== Rab3 GTPase-activating protein catalytic subunit (RAB3GAP1), Sus scrofa ==

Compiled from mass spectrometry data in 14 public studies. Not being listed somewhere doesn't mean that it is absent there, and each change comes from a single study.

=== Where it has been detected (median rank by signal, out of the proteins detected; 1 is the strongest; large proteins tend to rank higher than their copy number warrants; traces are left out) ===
  left ventricle — rank 1300 of 5000 (1 study)
  left atrium — rank 1500 of 5200 (1 study)
  right ventricle — rank 1500 of 5000 (1 study)
  cerebral cortex — rank 1500 of 4600 (1 study)
  right atrium — rank 1700 of 5200 (1 study)
  granulosa cells — rank 1500 of 4300 (1 study)
  endometrium — rank 1700 of 5100 (1 study)
  caudate nucleus — rank 1800 of 5100 (1 study)
  proximal colon — rank 1800 of 3500 (1 study)
  pancreatic ductal organoids — rank 3000 of 8300 (1 study)
  anterior pituitary cells — rank 2800 of 6400 (1 study)
  liver — rank 2700 of 5600 (1 study)
  kidney — rank 2200 of 3300 (1 study)
  lung — rank 3000 of 6100 (1 study)
  pancreas — rank 3100 of 6500 (2 studies)
  lung — rank 2800 of 4600 (1 study)
  heart left ventricle — rank 2400 of 3500 (1 study)